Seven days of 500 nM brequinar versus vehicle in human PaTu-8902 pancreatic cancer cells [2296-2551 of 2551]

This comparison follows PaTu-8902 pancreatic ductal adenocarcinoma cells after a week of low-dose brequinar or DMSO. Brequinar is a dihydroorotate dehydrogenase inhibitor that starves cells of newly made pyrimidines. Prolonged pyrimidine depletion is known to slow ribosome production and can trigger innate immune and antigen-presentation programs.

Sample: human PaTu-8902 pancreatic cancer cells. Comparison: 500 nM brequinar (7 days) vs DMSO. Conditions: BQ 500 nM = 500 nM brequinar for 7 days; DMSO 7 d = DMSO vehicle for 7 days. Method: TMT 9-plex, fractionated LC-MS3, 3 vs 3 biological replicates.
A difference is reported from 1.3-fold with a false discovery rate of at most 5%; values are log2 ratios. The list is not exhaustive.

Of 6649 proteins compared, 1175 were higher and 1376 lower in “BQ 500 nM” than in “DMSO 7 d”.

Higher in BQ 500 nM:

| Gene name | Protein | Log2 ratio | Consistent replicates |
| --- | --- | --- | --- |
| ABHD10 | Palmitoyl-protein thioesterase ABHD10, mitochondrial | +0.4 | 3/3 |
| LEMD2 | LEM domain-containing protein 2 | +0.4 | 3/3 |
| PMS1 | PMS1 protein homolog 1 | +0.4 | 3/3 |
| BAG4 | BAG family molecular chaperone regulator 4 | +0.4 | 3/3 |
| ZCCHC8 | Zinc finger CCHC domain-containing protein 8 | +0.4 | 3/3 |
| KNL1 | Outer kinetochore KNL1 complex subunit KNL1 | +0.4 | 3/3 |
| MICAL3 | [F-actin]-monooxygenase MICAL3 | +0.4 | 3/3 |
| ADCK5 | Uncharacterized aarF domain-containing protein kinase 5 | +0.4 | 3/3 |
| RTN3 | Reticulon-3 | +0.4 | 3/3 |
| LPAR1 | Lysophosphatidic acid receptor 1 | +0.4 | 3/3 |
| GPATCH1 | G patch domain-containing protein 1 | +0.4 | 3/3 |
| ENDOD1 | Endonuclease domain-containing 1 protein | +0.4 | 3/3 |
| GATD3 | Glutamine amidotransferase-like class 1 domain-containing protein 3, mitochondrial | +0.4 | 3/3 |
| UBE2G2 | Ubiquitin-conjugating enzyme E2 G2 | +0.4 | 3/3 |
| ATP6V1D | V-type proton ATPase subunit D | +0.4 | 3/3 |
| RAB21 | Ras-related protein Rab-21 | +0.4 | 3/3 |
| C3orf33 | Protein C3orf33 | +0.4 | 3/3 |
| RAP1B | Ras-related protein Rap-1b | +0.4 | 3/3 |
| MYO18A | Unconventional myosin-XVIIIa | +0.4 | 3/3 |
| WDR5 | WD repeat-containing protein 5 | +0.4 | 3/3 |
| PTDSS1 | Phosphatidylserine synthase 1 | +0.4 | 3/3 |
| LYRM4 | LYR motif-containing protein 4 | +0.4 | 3/3 |
| EIF2AK2 | Interferon-induced, double-stranded RNA-activated protein kinase | +0.4 | 3/3 |
| PCCB | Propionyl-CoA carboxylase beta chain, mitochondrial | +0.4 | 3/3 |
| GTF2A2 | Transcription initiation factor IIA subunit 2 | +0.4 | 3/3 |
| TTC41P | Putative tetratricopeptide repeat protein 41 | +0.4 | 3/3 |
| MLLT6 | Protein AF-17 | +0.4 | 3/3 |
| NOL4L | Nucleolar protein 4-like | +0.4 | 3/3 |

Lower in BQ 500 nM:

| Gene | Description | Log2 ratio | Consistent replicates |
| --- | --- | --- | --- |
| ST13 | Hsc70-interacting protein | -0.4 | 3/3 |
| AIP | AH receptor-interacting protein | -0.4 | 3/3 |
| CAPN15 | Calpain-15 | -0.4 | 3/3 |
| FAM193A | Protein FAM193A | -0.4 | 3/3 |
| HERC2 | E3 ubiquitin-protein ligase HERC2 | -0.4 | 3/3 |
| USP15 | Ubiquitin carboxyl-terminal hydrolase 15 | -0.4 | 3/3 |
| MYH9 | Myosin-9 | -0.4 | 3/3 |
| RIMOC1 | RAB7A-interacting MON1-CCZ1 complex subunit 1 | -0.4 | 3/3 |
| XXYLT1 | Xyloside xylosyltransferase 1 | -0.4 | 3/3 |
| KRR1 | KRR1 small subunit processome component homolog | -0.4 | 3/3 |
| IKBKG | NF-kappa-B essential modulator | -0.4 | 3/3 |
| FAF1 | FAS-associated factor 1 | -0.4 | 3/3 |
| LARS1 | Leucine--tRNA ligase, cytoplasmic | -0.4 | 3/3 |
| RPL39 | Large ribosomal subunit protein eL39 | -0.4 | 3/3 |
| PPM1B | Protein phosphatase 1B | -0.4 | 3/3 |
| PYCR3 | Pyrroline-5-carboxylate reductase 3 | -0.4 | 3/3 |
| EML4 | Echinoderm microtubule-associated protein-like 4 | -0.4 | 3/3 |
| NUDT3 | Diphosphoinositol polyphosphate phosphohydrolase 1 | -0.4 | 3/3 |
| ANKRD11 | Ankyrin repeat domain-containing protein 11 | -0.4 | 3/3 |
| IST1 | IST1 homolog | -0.4 | 3/3 |
| FSCN1 | Fascin | -0.4 | 3/3 |
| PRPS1 | Ribose-phosphate pyrophosphokinase 1 | -0.4 | 3/3 |
| HMGB2 | High mobility group protein B2 | -0.4 | 3/3 |
| MIF | Macrophage migration inhibitory factor | -0.4 | 3/3 |
| TP53BP2 | Apoptosis-stimulating of p53 protein 2 | -0.4 | 3/3 |
| PLIN3 | Perilipin-3 | -0.4 | 3/3 |
| SMYD5 | Protein-lysine N-trimethyltransferase SMYD5 | -0.4 | 3/3 |
| DDX55 | ATP-dependent RNA helicase DDX55 | -0.4 | 3/3 |
| EIF3E | Eukaryotic translation initiation factor 3 subunit E | -0.4 | 3/3 |
| PREPL | Prolyl endopeptidase-like | -0.4 | 3/3 |
| UXT | Protein UXT | -0.4 | 3/3 |
| VPS28 | Vacuolar protein sorting-associated protein 28 homolog | -0.4 | 3/3 |
| PPP2R5D | Serine/threonine-protein phosphatase 2A 56 kDa regulatory subunit delta isoform | -0.4 | 3/3 |
| CCDC138 | Coiled-coil domain-containing protein 138 | -0.4 | 3/3 |
| AKR1A1 | Aldo-keto reductase family 1 member A1 | -0.4 | 3/3 |
| ARHGAP30 | Rho GTPase-activating protein 30 | -0.4 | 3/3 |
| HOOK3 | Protein Hook homolog 3 | -0.4 | 3/3 |
| TGFBR3 | Transforming growth factor beta receptor type 3 | -0.4 | 3/3 |
| GRB2 | Growth factor receptor-bound protein 2 | -0.4 | 3/3 |
| SRM | Spermidine synthase | -0.4 | 3/3 |
| EIF3C | Eukaryotic translation initiation factor 3 subunit C | -0.4 | 3/3 |
| TTC1 | Tetratricopeptide repeat protein 1 | -0.4 | 3/3 |
| GDI1 | Rab GDP dissociation inhibitor alpha | -0.4 | 3/3 |
| MTHFD1L | Monofunctional C1-tetrahydrofolate synthase, mitochondrial | -0.4 | 3/3 |
| CAV1 | Caveolin-1 | -0.4 | 3/3 |
| DVL2 | Segment polarity protein dishevelled homolog DVL-2 | -0.4 | 3/3 |
| PATZ1 | POZ-, AT hook-, and zinc finger-containing protein 1 | -0.4 | 3/3 |
| KIF11 | Kinesin-like protein KIF11 | -0.4 | 3/3 |
| WRAP73 | WD repeat-containing protein WRAP73 | -0.4 | 3/3 |
| BLVRB | Flavin reductase (NADPH) | -0.4 | 3/3 |
| PWP2 | Periodic tryptophan protein 2 homolog | -0.4 | 3/3 |
| HASPIN | Serine/threonine-protein kinase haspin | -0.4 | 3/3 |
| UBE4B | Ubiquitin conjugation factor E4 B | -0.4 | 3/3 |
| CHMP4B | Charged multivesicular body protein 4b | -0.4 | 3/3 |
| DNAJB14 | DnaJ homolog subfamily B member 14 | -0.4 | 3/3 |
| ERCC6L | DNA excision repair protein ERCC-6-like | -0.4 | 3/3 |
| SMYD4 | Protein-lysine N-methyltransferase SMYD4 | -0.4 | 3/3 |
| CD320 | CD320 antigen | -0.4 | 3/3 |
| NMT2 | Glycylpeptide N-tetradecanoyltransferase 2 | -0.4 | 3/3 |
| CCDC43 | Coiled-coil domain-containing protein 43 | -0.4 | 3/3 |
| EHD4 | EH domain-containing protein 4 | -0.4 | 3/3 |
| TXNDC17 | Thioredoxin domain-containing protein 17 | -0.4 | 3/3 |
| POLR2E | DNA-directed RNA polymerases I, II, and III subunit RPABC1 | -0.4 | 3/3 |
| SRPK1 | SRSF protein kinase 1 | -0.4 | 3/3 |
| EIF4G3 | Eukaryotic translation initiation factor 4 gamma 3 | -0.4 | 3/3 |
| CZIB | CXXC motif containing zinc binding protein | -0.4 | 3/3 |
| YWHAB | 14-3-3 protein beta/alpha | -0.4 | 3/3 |
| GCLC | Glutamate--cysteine ligase catalytic subunit | -0.4 | 3/3 |
| PANK1 | Pantothenate kinase 1 | -0.4 | 3/3 |
| ZYG11B | Protein zyg-11 homolog B | -0.4 | 3/3 |
| ESD | S-formylglutathione hydrolase | -0.4 | 3/3 |
| YWHAE | 14-3-3 protein epsilon | -0.4 | 3/3 |
| BICD2 | Protein bicaudal D homolog 2 | -0.4 | 3/3 |
| PRDX1 | Peroxiredoxin-1 | -0.4 | 3/3 |
| VCPIP1 | Deubiquitinating protein VCPIP1 | -0.4 | 3/3 |
| EIF3B | Eukaryotic translation initiation factor 3 subunit B | -0.4 | 3/3 |
| FABP5 | Fatty acid-binding protein 5 | -0.4 | 3/3 |
| CSRP1 | Cysteine and glycine-rich protein 1 | -0.4 | 3/3 |
| BRD1 | Bromodomain-containing protein 1 | -0.4 | 3/3 |
| ECPAS | Proteasome adapter and scaffold protein ECM29 | -0.4 | 3/3 |
| ITM2B | Integral membrane protein 2B | -0.4 | 3/3 |
| DLG3 | Disks large homolog 3 | -0.4 | 3/3 |
| GSTO1 | Glutathione S-transferase omega-1 | -0.4 | 3/3 |
| SH3KBP1 | SH3 domain-containing kinase-binding protein 1 | -0.4 | 3/3 |
| GPATCH11 | G patch domain-containing protein 11 | -0.4 | 3/3 |
| MAPRE1 | Microtubule-associated protein RP/EB family member 1 | -0.4 | 3/3 |
| TSC22D1 | TSC22 domain family protein 1 | -0.4 | 3/3 |
| SLK | STE20-like serine/threonine-protein kinase | -0.4 | 3/3 |
| RANBP1 | Ran-specific GTPase-activating protein | -0.4 | 3/3 |
| YTHDF3 | YTH domain-containing family protein 3 | -0.4 | 3/3 |
| ARPC5 | Actin-related protein 2/3 complex subunit 5 | -0.4 | 3/3 |
| CRLF3 | Cytokine receptor-like factor 3 | -0.4 | 3/3 |
| LGALS3 | Galectin-3 | -0.4 | 3/3 |
| USP32 | Ubiquitin carboxyl-terminal hydrolase 32 | -0.4 | 3/3 |
| NOA1 | Nitric oxide-associated protein 1 | -0.4 | 3/3 |
| CNOT8 | CCR4-NOT transcription complex subunit 8 | -0.4 | 3/3 |
| CPPED1 | Serine/threonine-protein phosphatase CPPED1 | -0.4 | 3/3 |
| VPS53 | Vacuolar protein sorting-associated protein 53 homolog | -0.4 | 3/3 |
| MPV17L2 | Mpv17-like protein 2 | -0.4 | 3/3 |
| GNPDA2 | Glucosamine-6-phosphate deaminase 2 | -0.4 | 3/3 |
| SRP54 | Signal recognition particle subunit SRP54 | -0.4 | 3/3 |
| TRAF6 | TNF receptor-associated factor 6 | -0.4 | 3/3 |
| TENT4B | Terminal nucleotidyltransferase 4B | -0.4 | 3/3 |
| UBE2Z | Ubiquitin-conjugating enzyme E2 Z | -0.4 | 3/3 |
| NUDT5 | ADP-sugar pyrophosphatase | -0.4 | 3/3 |
| HSD17B7 | 3-keto-steroid reductase/17-beta-hydroxysteroid dehydrogenase 7 | -0.4 | 3/3 |
| PDCD4 | Programmed cell death protein 4 | -0.4 | 3/3 |
| EIF3J | Eukaryotic translation initiation factor 3 subunit J | -0.4 | 3/3 |
| NCK1 | SH2/SH3 adapter protein NCK1 | -0.4 | 3/3 |
| PSMD7 | 26S proteasome non-ATPase regulatory subunit 7 | -0.4 | 3/3 |
| POC1A | POC1 centriolar protein homolog A | -0.4 | 3/3 |
| ACBD6 | Acyl-CoA-binding domain-containing protein 6 | -0.4 | 3/3 |
| NEDD8 | Ubiquitin-like protein NEDD8 | -0.4 | 3/3 |
| TXNL1 | Thioredoxin-like protein 1 | -0.4 | 3/3 |
| NEDD1 | Protein NEDD1 | -0.4 | 3/3 |
| RNF214 | RING finger protein 214 | -0.4 | 3/3 |
| FBXL17 | F-box/LRR-repeat protein 17 | -0.4 | 3/3 |
| GTF3A | Transcription factor IIIA | -0.4 | 3/3 |
| PSMA3 | Proteasome subunit alpha type-3 | -0.4 | 3/3 |
| E2F3 | Transcription factor E2F3 | -0.4 | 3/3 |
| TFAM | Transcription factor A, mitochondrial | -0.4 | 3/3 |
| EIF3F | Eukaryotic translation initiation factor 3 subunit F | -0.4 | 3/3 |
| DCAF12 | DDB1- and CUL4-associated factor 12 | -0.4 | 3/3 |
| EPHA1 | Ephrin type-A receptor 1 | -0.4 | 3/3 |
| PSMD12 | 26S proteasome non-ATPase regulatory subunit 12 | -0.4 | 3/3 |
| IRF3 | Interferon regulatory factor 3 | -0.4 | 3/3 |
| C1orf174 | UPF0688 protein C1orf174 | -0.4 | 3/3 |
| USP13 | Ubiquitin carboxyl-terminal hydrolase 13 | -0.4 | 3/3 |
| WDR44 | WD repeat-containing protein 44 | -0.4 | 3/3 |
| DSTN | Destrin | -0.4 | 3/3 |
| HECTD4 | Probable E3 ubiquitin-protein ligase HECTD4 | -0.4 | 3/3 |
| IL13RA1 | Interleukin-13 receptor subunit alpha-1 | -0.4 | 3/3 |
| PLEKHG5 | Pleckstrin homology domain-containing family G member 5 | -0.4 | 3/3 |
| H1-10 | Histone H1.10 | -0.4 | 3/3 |
| PPIP5K1 | Inositol hexakisphosphate and diphosphoinositol-pentakisphosphate kinase 1 | -0.4 | 3/3 |
| AP3S1 | AP-3 complex subunit sigma-1 | -0.4 | 3/3 |
| UNG | Uracil-DNA glycosylase | -0.4 | 3/3 |
| RPL29 | Large ribosomal subunit protein eL29 | -0.4 | 3/3 |
| EXOC3 | Exocyst complex component 3 | -0.4 | 3/3 |
| EIF3K | Eukaryotic translation initiation factor 3 subunit K | -0.4 | 3/3 |
| TBL3 | Transducin beta-like protein 3 | -0.4 | 3/3 |
| AAMDC | Mth938 domain-containing protein | -0.4 | 3/3 |
| CHD9 | Chromodomain-helicase-DNA-binding protein 9 | -0.4 | 3/3 |
| TMEM248 | Transmembrane protein 248 | -0.4 | 3/3 |
| PCYT2 | Ethanolamine-phosphate cytidylyltransferase | -0.4 | 3/3 |
| PDCD6IP | Programmed cell death 6-interacting protein | -0.4 | 3/3 |
| OXR1 | Oxidation resistance protein 1 | -0.4 | 3/3 |
| CEP192 | Centrosomal protein of 192 kDa | -0.4 | 3/3 |
| R3HDM1 | R3H domain-containing protein 1 | -0.4 | 3/3 |
| LIMS1 | LIM and senescent cell antigen-like-containing domain protein 1 | -0.4 | 3/3 |
| AMFR | E3 ubiquitin-protein ligase AMFR | -0.4 | 3/3 |
| LRRC20 | Leucine-rich repeat-containing protein 20 | -0.4 | 3/3 |
| TRIP13 | Pachytene checkpoint protein 2 homolog | -0.4 | 3/3 |
| YBX1 | Y-box-binding protein 1 | -0.4 | 3/3 |
| OTUD6B | Deubiquitinase OTUD6B | -0.4 | 3/3 |
| CEBPZ | CCAAT/enhancer-binding protein zeta | -0.4 | 3/3 |
| MAP2K2 | Dual specificity mitogen-activated protein kinase kinase 2 | -0.4 | 3/3 |
| ZC3H15 | Zinc finger CCCH domain-containing protein 15 | -0.4 | 3/3 |
| CHMP1A | Charged multivesicular body protein 1a | -0.4 | 3/3 |
| DDHD2 | Triacylglycerol hydrolase DDHD2 | -0.4 | 3/3 |
| USP19 | Ubiquitin carboxyl-terminal hydrolase 19 | -0.4 | 3/3 |
| NGDN | Neuroguidin | -0.4 | 3/3 |
| SRP19 | Signal recognition particle 19 kDa protein | -0.4 | 3/3 |
| HMGB1 | High mobility group protein B1 | -0.4 | 3/3 |
| DCAKD | Dephospho-CoA kinase domain-containing protein | -0.4 | 3/3 |
| SH3GLB1 | Endophilin-B1 | -0.4 | 3/3 |
| NDRG3 | Protein NDRG3 | -0.4 | 3/3 |
| ZNF276 | Zinc finger protein 276 | -0.4 | 3/3 |
| KMT5B | Histone-lysine N-methyltransferase KMT5B | -0.4 | 3/3 |
| C19orf53 | Leydig cell tumor 10 kDa protein homolog | -0.4 | 3/3 |
| KPNA2 | Importin subunit alpha-1 | -0.4 | 3/3 |
| PNKP | Bifunctional polynucleotide phosphatase/kinase | -0.4 | 3/3 |
| CARMIL1 | F-actin-uncapping protein LRRC16A | -0.4 | 3/3 |
| HAUS6 | HAUS augmin-like complex subunit 6 | -0.4 | 3/3 |
| BID | BH3-interacting domain death agonist | -0.4 | 3/3 |
| GATC | Glutamyl-tRNA(Gln) amidotransferase subunit C, mitochondrial | -0.4 | 3/3 |
| TJP2 | Tight junction protein 2 | -0.4 | 3/3 |
| TRIP6 | Thyroid receptor-interacting protein 6 | -0.4 | 3/3 |
| EIF4G1 | Eukaryotic translation initiation factor 4 gamma 1 | -0.4 | 3/3 |
| STMN1 | Stathmin | -0.4 | 3/3 |
| LRP11 | Low-density lipoprotein receptor-related protein 11 | -0.4 | 3/3 |
| EXOC1 | Exocyst complex component 1 | -0.4 | 3/3 |
| SQLE | Squalene monooxygenase | -0.4 | 3/3 |
| ZMIZ1 | Zinc finger MIZ domain-containing protein 1 | -0.4 | 3/3 |
| PXN | Paxillin | -0.4 | 3/3 |
| CUL2 | Cullin-2 | -0.4 | 3/3 |
| GALNT10 | Polypeptide N-acetylgalactosaminyltransferase 10 | -0.4 | 3/3 |
| COPS7A | COP9 signalosome complex subunit 7a | -0.4 | 3/3 |
| IFNAR1 | Interferon alpha/beta receptor 1 | -0.4 | 3/3 |
| TOMM34 | Mitochondrial import receptor subunit TOM34 | -0.4 | 3/3 |
| SMURF2 | E3 ubiquitin-protein ligase SMURF2 | -0.4 | 3/3 |
| KMT2C | Histone-lysine N-methyltransferase 2C | -0.4 | 3/3 |
| PABPC4 | Polyadenylate-binding protein 4 | -0.4 | 3/3 |
| TMEM128 | Transmembrane protein 128 | -0.4 | 3/3 |
| RIPK1 | Receptor-interacting serine/threonine-protein kinase 1 | -0.4 | 3/3 |
| CASC3 | Protein CASC3 | -0.4 | 3/3 |
| UBE2M | NEDD8-conjugating enzyme Ubc12 | -0.4 | 3/3 |
| TEX30 | Testis-expressed protein 30 | -0.4 | 3/3 |
| TRUB2 | Pseudouridylate synthase TRUB2, mitochondrial | -0.4 | 3/3 |
| CCDC124 | Coiled-coil domain-containing protein 124 | -0.4 | 3/3 |
| MYO9B | Unconventional myosin-IXb | -0.4 | 3/3 |
| ENSA | Alpha-endosulfine | -0.4 | 3/3 |
| RPAP3 | RNA polymerase II-associated protein 3 | -0.4 | 3/3 |
| TNS4 | Tensin-4 | -0.4 | 3/3 |
| PSMB6 | Proteasome subunit beta type-6 | -0.4 | 3/3 |
| PRPF31 | U4/U6 small nuclear ribonucleoprotein Prp31 | -0.4 | 3/3 |
| ACTR1A | Alpha-centractin | -0.4 | 3/3 |
| RSBN1 | Lysine-specific demethylase 9 | -0.4 | 3/3 |
| PSME3IP1 | PSME3-interacting protein | -0.4 | 3/3 |
| HSPA4L | Heat shock 70 kDa protein 4L | -0.4 | 3/3 |
| GPT2 | Alanine aminotransferase 2 | -0.4 | 3/3 |
| LRP10 | Low-density lipoprotein receptor-related protein 10 | -0.4 | 3/3 |
| SYNCRIP | Heterogeneous nuclear ribonucleoprotein Q | -0.4 | 3/3 |
| PRIM1 | DNA primase small subunit | -0.4 | 3/3 |
| ZGPAT | Zinc finger CCCH-type with G patch domain-containing protein | -0.4 | 3/3 |
| HINT1 | Adenosine 5'-monophosphoramidase HINT1 | -0.4 | 3/3 |
| ASCC1 | Activating signal cointegrator 1 complex subunit 1 | -0.4 | 3/3 |
| ICA1 | Islet cell autoantigen 1 | -0.4 | 3/3 |
| TFG | Protein TFG | -0.4 | 3/3 |
| GMPR2 | GMP reductase 2 | -0.4 | 3/3 |
| PSMB5 | Proteasome subunit beta type-5 | -0.4 | 3/3 |
| CC2D1B | Coiled-coil and C2 domain-containing protein 1B | -0.4 | 3/3 |
| SWAP70 | Switch-associated protein 70 | -0.4 | 3/3 |
| GNPDA1 | Glucosamine-6-phosphate deaminase 1 | -0.4 | 3/3 |
| RGS10 | Regulator of G-protein signaling 10 | -0.4 | 3/3 |
| PDE4DIP | Myomegalin | -0.4 | 3/3 |
| PITPNB | Phosphatidylinositol transfer protein beta isoform | -0.4 | 3/3 |
| PCF11 | Pre-mRNA cleavage complex 2 protein Pcf11 | -0.4 | 3/3 |